## jagn1b (Protein jagunal homolog 1-B), Danio rerio

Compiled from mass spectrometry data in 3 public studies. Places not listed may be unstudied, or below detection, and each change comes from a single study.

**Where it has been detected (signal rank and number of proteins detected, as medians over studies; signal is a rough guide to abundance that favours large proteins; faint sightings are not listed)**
• retina; no. 810 of 1300 (1 study)
• gastrointestinal tract; no. 1200 of 1700 (1 study)
• larval trunk; no. 3400 of 5700 (1 study)